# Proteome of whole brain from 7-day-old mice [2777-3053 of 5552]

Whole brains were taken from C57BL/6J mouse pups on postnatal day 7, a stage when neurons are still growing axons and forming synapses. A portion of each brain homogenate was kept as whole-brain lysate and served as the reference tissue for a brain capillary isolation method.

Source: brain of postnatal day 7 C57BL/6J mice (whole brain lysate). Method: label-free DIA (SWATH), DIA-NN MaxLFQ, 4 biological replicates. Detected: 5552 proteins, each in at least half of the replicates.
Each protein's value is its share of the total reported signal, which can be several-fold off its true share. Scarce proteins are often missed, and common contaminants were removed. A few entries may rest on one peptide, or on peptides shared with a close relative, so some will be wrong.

Symbol	Protein name	Abundance (ppm)	Seen in
Fubp3	Far upstream element (FUSE)-binding protein 3	36	4/4
Pde6d	Retinal rod rhodopsin-sensitive cGMP 3',5'-cyclic phosphodiesterase subunit delta	36	4/4
Gabra5	Gamma-aminobutyric acid receptor subunit alpha-5	36	4/4
Ric8a	Chaperone Ric-8A	36	4/4
Rab3gap2	Rab3 GTPase-activating protein non-catalytic subunit	36	4/4
Pik3r1	Phosphatidylinositol 3-kinase regulatory subunit alpha	36	4/4
Timm23	Mitochondrial import inner membrane translocase subunit Tim23	36	4/4
Arvcf	Splicing regulator ARVCF	36	4/4
Pdk3	[Pyruvate dehydrogenase (acetyl-transferring)] kinase isozyme 3, mitochondrial	36	4/4
Mrpl1	Large ribosomal subunit protein uL1m	36	4/4
Pcyt1a	Choline-phosphate cytidylyltransferase A	36	4/4
Sec24b	Sec24-related gene family, member B (S. cerevisiae)	36	4/4
Akr7a2	Aflatoxin B1 aldehyde reductase member 2	36	4/4
Trim9	E3 ubiquitin-protein ligase TRIM9	36	4/4
Kif3b	Kinesin-like protein KIF3B	36	4/4
Rftn1	Raftlin	36	4/4
Lama4	Laminin subunit alpha-4	36	4/4
Rhbdd2	Rhomboid domain-containing protein 2	36	4/4
Rfx5	DNA-binding protein Rfx5	36	3/4
Myo6	Unconventional myosin-VI	36	4/4
Cherp	Calcium homeostasis endoplasmic reticulum protein	36	4/4
Tbce	Tubulin-specific chaperone E	36	4/4
Lamc1	Laminin subunit gamma-1	36	4/4
Kcnab2	Voltage-gated potassium channel subunit beta-2	36	4/4
Sec63	Translocation protein SEC63 homolog	36	4/4
Ccdc6	Coiled-coil domain-containing protein 6	36	4/4
Cdh11	Cadherin-11	36	4/4
Tspan13	Tetraspanin-13	36	4/4
Unc13a	Protein unc-13 homolog A	36	4/4
Elmo2/Elmo1	Engulfment and cell motility protein 2	36	4/4
Clybl	Citramalyl-CoA lyase, mitochondrial	36	4/4
Arhgap35	Rho GTPase-activating protein 35	36	4/4
Grik2	Glutamate receptor ionotropic, kainate 2	36	4/4
Copz1	Coatomer subunit zeta-1	36	4/4
Tmed5	Transmembrane emp24 domain-containing protein 5	36	4/4
Tecpr1	Tectonin beta-propeller repeat-containing protein 1	36	4/4
Ctsz	Cathepsin Z	36	4/4
Ap1s2	AP-1 complex subunit sigma-2	36	4/4
Camkk2	Calcium/calmodulin-dependent protein kinase kinase 2	36	4/4
Mgst1	Microsomal glutathione S-transferase 1	36	4/4
Eml1	Echinoderm microtubule-associated protein-like 1	36	4/4
Abracl	Costars family protein ABRACL	36	4/4
Abcb8	Mitochondrial potassium channel ATP-binding subunit	36	4/4
Mrps25	Small ribosomal subunit protein mS25	36	4/4
Arl5a	ADP-ribosylation factor-like protein 5A	36	4/4
Shoc2	Leucine-rich repeat protein SHOC-2	36	4/4
Esyt1	Extended synaptotagmin-1	35	4/4
S100a10	Protein S100-A10	35	4/4
Arhgap23	Rho GTPase-activating protein 23	35	4/4
Kgd4	Alpha-ketoglutarate dehydrogenase component 4	35	4/4
Evi5l	Ecotropic viral integration site 5-like	35	4/4
Vmp1	Vacuole membrane protein 1	35	4/4
Mrps24	Small ribosomal subunit protein uS3m	35	4/4
Synj2bp	Synaptojanin-2-binding protein	35	4/4
Vps18	Vacuolar protein sorting-associated protein 18 homolog	35	4/4
Cpsf7	Cleavage and polyadenylation specificity factor subunit 7	35	4/4
Rap1b	Ras-related protein Rap-1b	35	4/4
Serinc1	Serine incorporator 1	35	4/4
Hspa12b	Heat shock 70 kDa protein 12B	35	4/4
Stk24/Stk25	Serine/threonine-protein kinase 24	35	4/4
Adissp	Adipose-secreted signaling protein	35	4/4
Tdrd7	Tudor domain-containing protein 7	35	4/4
Maip1	m-AAA protease-interacting protein 1, mitochondrial	35	4/4
Nid1	Nidogen-1	35	4/4
Pisd	Phosphatidylserine decarboxylase proenzyme, mitochondrial	35	4/4
Dnajc8	DnaJ homolog subfamily C member 8	35	4/4
Spock2	Testican-2	35	4/4
Dhrs7b	Dehydrogenase/reductase SDR family member 7B	35	4/4
Nup155	Nuclear pore complex protein Nup155	35	4/4
Akap5	A-kinase anchor protein 5	35	4/4
Lars2	Probable leucine--tRNA ligase, mitochondrial	35	4/4
Exoc1	Exocyst complex component 1	35	4/4
Tgm2	Protein-glutamine gamma-glutamyltransferase 2	35	4/4
Dnajb4/Dnajb1	DnaJ homolog subfamily B member 4	35	4/4
Rabgap1	Rab GTPase-activating protein 1	35	4/4
Plxnc1	Plexin-C1	35	4/4
Pakap	PALM2-AKAP2 fusion protein	35	4/4
Ehbp1	EH domain-binding protein 1	35	4/4
Ublcp1	Ubiquitin-like domain-containing CTD phosphatase 1	35	4/4
Grm1/Grm5	Metabotropic glutamate receptor 1	35	4/4
C2cd2l	Phospholipid transfer protein C2CD2L	35	4/4
Impdh1	Inosine-5'-monophosphate dehydrogenase 1	35	4/4
Lama2	Laminin subunit alpha-2	35	4/4
Arhgap31	Rho GTPase-activating protein 31	35	3/4
Gar1	H/ACA ribonucleoprotein complex subunit 1	35	4/4
Mau2	MAU2 chromatid cohesion factor homolog	35	4/4
Snf8	Vacuolar-sorting protein SNF8	35	4/4
Retreg2	Reticulophagy regulator 2	35	4/4
Cstb	Cystatin-B	35	4/4
Gng10	Guanine nucleotide-binding protein G(I)/G(S)/G(O) subunit gamma-10	35	4/4
Cox20	Cytochrome c oxidase assembly protein COX20, mitochondrial	35	4/4
Cox7a2l	Cytochrome c oxidase subunit 7A2-like, mitochondrial	35	4/4
Sik3	Serine/threonine-protein kinase SIK3	35	4/4
Lingo2	Leucine-rich repeat and immunoglobulin-like domain-containing nogo receptor-interacting protein 2	35	4/4
Abcb1a	ATP-dependent translocase ABCB1	35	4/4
0610012G03Rik	RIKEN cDNA 0610012G03 gene	35	4/4
Mrpl15	Large ribosomal subunit protein uL15m	35	4/4
Exoc6b/Exoc6	Exocyst complex component 6B	35	4/4
Mtres1	Mitochondrial transcription rescue factor 1	35	4/4
Taok1	Serine/threonine-protein kinase TAO1	35	4/4
Agfg1	Arf-GAP domain and FG repeat-containing protein 1	35	4/4
Slc30a9	Proton-coupled zinc antiporter SLC30A9, mitochondrial	35	4/4
Stx6	Syntaxin-6	35	4/4
Trappc9	Trafficking protein particle complex subunit 9	34	4/4
Inpp5a	Inositol polyphosphate-5-phosphatase A	34	4/4
Fut9	4-galactosyl-N-acetylglucosaminide 3-alpha-L-fucosyltransferase 9	34	4/4
Bcas2	Pre-mRNA-splicing factor SPF27	34	4/4
Llgl1	Lethal(2) giant larvae protein homolog 1	34	4/4
Necab2	N-terminal EF-hand calcium-binding protein 2	34	4/4
Sh3kbp1	SH3 domain-containing kinase-binding protein 1	34	4/4
Ppm1b	Protein phosphatase 1B	34	4/4
Ttc7b	Tetratricopeptide repeat protein 7B	34	4/4
Chmp7	Charged multivesicular body protein 7	34	4/4
Atp6v1g2	V-type proton ATPase subunit G 2	34	4/4
Cd99	CD99 antigen	34	4/4
Rars2	Probable arginine--tRNA ligase, mitochondrial	34	4/4
Clvs1	Clavesin-1	34	4/4
Dnajc3	DnaJ homolog subfamily C member 3	34	4/4
Lemd2	LEM domain-containing protein 2	34	4/4
Eif1ax	Eukaryotic translation initiation factor 1A, X-chromosomal	34	4/4
Srpk2	SRSF protein kinase 2	34	4/4
Picalm	Phosphatidylinositol-binding clathrin assembly protein	34	4/4
Adck1	AarF domain-containing protein kinase 1	34	4/4
Snta1	Alpha-1-syntrophin	34	4/4
Mfn1	Mitofusin-1	34	4/4
Slc12a9	Solute carrier family 12 member 9	34	4/4
Abhd17c	Alpha/beta hydrolase domain-containing protein 17C	34	4/4
Ppp4c	Serine/threonine-protein phosphatase 4 catalytic subunit	34	4/4
Dock3	Dedicator of cytokinesis protein 3	34	4/4
Amz2	Archaemetzincin-2	34	4/4
Rexo2	Oligoribonuclease, mitochondrial	34	4/4
Smarca5	SWI/SNF-related matrix-associated actin-dependent regulator of chromatin subfamily A member 5	34	4/4
Snap23	Synaptosomal-associated protein 23	34	4/4
Arl2	ADP-ribosylation factor-like protein 2	34	4/4
Srsf11	Serine and arginine-rich-splicing factor 11	34	4/4
Nsun2	RNA cytosine C(5)-methyltransferase NSUN2	34	4/4
Lamb2	Laminin subunit beta-2	34	4/4
Mtmr7	Phosphatidylinositol-3-phosphate phosphatase MTMR7	34	4/4
Sf1	Splicing factor 1	34	4/4
Hecw2	E3 ubiquitin-protein ligase HECW2	34	4/4
Sar1a	Small COPII coat GTPase SAR1A	34	4/4
Cep170b	Centrosomal protein of 170 kDa protein B	34	4/4
Parp1	Poly [ADP-ribose] polymerase 1	34	4/4
Nedd4l	E3 ubiquitin-protein ligase NEDD4-like	34	4/4
Vps33b	Vacuolar protein sorting-associated protein 33B	34	4/4
Slc7a11	Cystine/glutamate transporter	34	4/4
Gpc2	Glypican-2	34	4/4
Tapt1	Transmembrane anterior posterior transformation protein 1	34	4/4
Arhgef12	Rho guanine nucleotide exchange factor 12	34	4/4
Ubxn6	UBX domain-containing protein 6	34	4/4
B3gat3	Galactosylgalactosylxylosylprotein 3-beta-glucuronosyltransferase 3	34	4/4
Usp10	Ubiquitin carboxyl-terminal hydrolase 10	34	4/4
Col6a3	Collagen, type VI, alpha 3	34	4/4
Srp68	Signal recognition particle subunit SRP68	34	4/4
Tmem19	Transmembrane protein 19	34	4/4
Degs1	Sphingolipid delta(4)-desaturase DES1	34	4/4
Fhl1	Four and a half LIM domains protein 1	34	4/4
Rmdn3	Regulator of microtubule dynamics protein 3	34	4/4
Morn1	MORN repeat-containing 1	34	4/4
Arhgap33/Arhgap32	Rho GTPase-activating protein 33	34	4/4
Xkr4	XK-related protein 4	34	4/4
Qars1	Glutamine--tRNA ligase	34	4/4
Clptm1l	Lipid scramblase CLPTM1L	34	4/4
Magi2	Membrane-associated guanylate kinase, WW and PDZ domain-containing protein 2	34	4/4
Gramd1b/Gramd1a	Protein Aster-B	33	4/4
Ipo9	Importin-9	33	4/4
Mtss2	Protein MTSS 2	33	4/4
Abcb9	ABC-type oligopeptide transporter ABCB9	33	4/4
Plcg1	1-phosphatidylinositol 4,5-bisphosphate phosphodiesterase gamma-1	33	4/4
Letmd1	LETM1 domain-containing protein 1	33	4/4
Gm56451	Predicted gene, 56451	33	4/4
Spryd4	SPRY domain-containing protein 4	33	4/4
Xrn1	5'-3' exoribonuclease 1	33	4/4
Tspan9	Tetraspanin-9	33	4/4
Tmem132a	Transmembrane protein 132A	33	4/4
Ppig	Peptidyl-prolyl cis-trans isomerase G	33	4/4
Mcm4	DNA replication licensing factor MCM4	33	2/4
Pdxdc1	Pyridoxal-dependent decarboxylase domain-containing protein 1	33	4/4
Atxn2l	Ataxin-2-like protein	33	4/4
Nes	Nestin	33	4/4
Kbtbd11	Kelch repeat and BTB domain-containing protein 11	33	4/4
Igf1r	Insulin-like growth factor 1 receptor	33	4/4
Mindy1	Ubiquitin carboxyl-terminal hydrolase MINDY-1	33	4/4
Mrpl16	Large ribosomal subunit protein uL16m	33	4/4
Fmo1	Flavin-containing monooxygenase 1	33	4/4
Pttg1ip	Pituitary tumor-transforming gene 1 protein-interacting protein	33	4/4
Wdr11	WD repeat-containing protein 11	33	4/4
Coro7	Coronin-7	33	4/4
Ccdc124	Coiled-coil domain-containing protein 124	33	4/4
Ccdc51	Mitochondrial potassium channel	33	4/4
Eef1e1	Eukaryotic translation elongation factor 1 epsilon-1	33	4/4
Pcdh17	Protocadherin 17	33	4/4
Mast1	Microtubule-associated serine/threonine-protein kinase 1	33	4/4
Bnip1	Vesicle transport protein SEC20	33	4/4
Lpcat3	Lysophospholipid acyltransferase 5	33	4/4
Tbcc	Tubulin-specific chaperone C	33	4/4
Blvrb	Flavin reductase (NADPH)	33	4/4
Birc6	Dual E2 ubiquitin-conjugating enzyme/E3 ubiquitin-protein ligase BIRC6	33	4/4
Dcun1d4	DCN1-like protein 4	33	4/4
Dlg1	Disks large homolog 1	33	4/4
Penk	Proenkephalin-A	33	4/4
Ptpn5	Tyrosine-protein phosphatase non-receptor type 5	33	4/4
Rab3gap1	Rab3 GTPase-activating protein catalytic subunit	33	4/4
Ap1s1	AP-1 complex subunit sigma-1A	33	4/4
Tcea1	Transcription elongation factor A protein 1	33	4/4
Arfgef3	Brefeldin A-inhibited guanine nucleotide-exchange protein 3	33	4/4
Dnajc19	Mitochondrial import inner membrane translocase subunit TIM14	33	4/4
Carm1	Histone-arginine methyltransferase CARM1	33	4/4
Rida	2-iminobutanoate/2-iminopropanoate deaminase	33	4/4
Gipc1	PDZ domain-containing protein GIPC1	33	4/4
Faah	Fatty-acid amide hydrolase 1	33	4/4
Insr	Insulin receptor	33	4/4
Anxa11	Annexin A11	33	4/4
Reln	Reelin	33	4/4
Sipa1l2	Signal-induced proliferation-associated 1-like protein 2	33	4/4
Mrpl38	Large ribosomal subunit protein mL38	33	4/4
Cttnbp2	Cortactin-binding protein 2	33	4/4
Anpep	Aminopeptidase N	33	4/4
Gak	Cyclin-G-associated kinase	33	4/4
Ptpro	Receptor-type tyrosine-protein phosphatase O	33	4/4
Mmab	Corrinoid adenosyltransferase MMAB	33	4/4
Pkia	cAMP-dependent protein kinase inhibitor alpha	32	4/4
Mex3a	Mex3 RNA-binding family member A	32	4/4
Wdr26	WD repeat-containing protein 26	32	4/4
Arih1	E3 ubiquitin-protein ligase ARIH1	32	4/4
Mturn	Maturin	32	4/4
Chordc1	Cysteine and histidine-rich domain-containing protein 1	32	4/4
Adcy1	Adenylate cyclase type 1	32	4/4
Cyp4x1	Cytochrome P450 4X1	32	4/4
Ptk7	Inactive tyrosine-protein kinase 7	32	4/4
Bpgm	Bisphosphoglycerate mutase	32	4/4
Xpr1	Solute carrier family 53 member 1	32	4/4
Crtac1	Cartilage acidic protein 1	32	4/4
Dpp8	Dipeptidyl peptidase 8	32	4/4
Tbcd	Tubulin-specific chaperone D	32	4/4
Mapk8	Mitogen-activated protein kinase 8	32	4/4
Dnajb1	DnaJ homolog subfamily B member 1	32	4/4
Spon1	Spondin-1	32	4/4
Sqle	Squalene monooxygenase	32	4/4
Rtn4rl2	Reticulon-4 receptor-like 2	32	4/4
Rnf214	RING finger protein 214	32	4/4
Tars2	Threonine--tRNA ligase, mitochondrial	32	4/4
S100a16	Protein S100-A16	32	4/4
Map2k6	Dual specificity mitogen-activated protein kinase kinase 6	32	4/4
Clmp	CXADR-like membrane protein	32	4/4
Rbm17	Splicing factor 45	32	4/4
Pclo	Protein piccolo	32	4/4
Kif3a	Kinesin-like protein KIF3A	32	4/4
Matn4	Matrilin-4	32	4/4
Slc24a2	Sodium/potassium/calcium exchanger 2	32	4/4
Gfod2	Glucose-fructose oxidoreductase domain-containing protein 2	32	4/4
Frem2	FRAS1-related extracellular matrix protein 2	32	4/4
Prps1	Ribose-phosphate pyrophosphokinase 1	32	4/4
Ido1	Indoleamine 2,3-dioxygenase 1	32	3/4
Slc44a1	Choline transporter-like protein 1	32	4/4
Osbp	Oxysterol-binding protein 1	32	4/4
Adam10	Disintegrin and metalloproteinase domain-containing protein 10	32	4/4
Tnpo2	Transportin-2	32	4/4
Srp9	Signal recognition particle 9 kDa protein	32	4/4
Atg9a	Autophagy-related protein 9A	32	4/4
Nxf1	Nuclear RNA export factor 1	32	4/4
Atf1/Creb1	Cyclic AMP-dependent transcription factor ATF-1	32	4/4
Apool	MICOS complex subunit Mic27	32	4/4
Bckdhb	2-oxoisovalerate dehydrogenase subunit beta, mitochondrial	32	4/4
Pum2/Pum1	Pumilio homolog 2	32	4/4
Bcat2	Branched-chain-amino-acid aminotransferase, mitochondrial	32	4/4
Bltp2	Bridge-like lipid transfer protein family member 2	32	4/4
FAM120A	Constitutive coactivator of PPAR-gamma-like protein 1	32	4/4
Cacng4	Voltage-dependent calcium channel gamma-4 subunit	32	4/4
Myh14	Myosin-14	32	4/4
Map2k4	Dual specificity mitogen-activated protein kinase kinase 4	32	4/4
Dmxl1/Dmxl2	DmX-like protein 1	32	4/4
Epdr1	Mammalian ependymin-related protein 1	32	4/4
S1pr1	Sphingosine 1-phosphate receptor 1	32	4/4
Hebp1	Heme-binding protein 1	32	4/4
Slc29a1	Equilibrative nucleoside transporter 1	32	4/4
Spcs1	Signal peptidase complex subunit 1	32	4/4